CTHT_0060280, DUF1750-domain-containing protein, Chaetomium thermophilum

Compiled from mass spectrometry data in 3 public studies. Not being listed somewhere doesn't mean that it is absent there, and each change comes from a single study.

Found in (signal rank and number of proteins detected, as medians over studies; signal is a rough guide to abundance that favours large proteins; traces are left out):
  cultured cells — #2200 of 5000 (1 study)
  mycelium — #2000 of 3700 (1 study)

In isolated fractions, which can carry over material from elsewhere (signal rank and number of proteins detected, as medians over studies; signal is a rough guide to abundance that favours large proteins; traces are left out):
  cultured cells, high-molecular-weight SEC fractions — #740 of 3000 (1 study)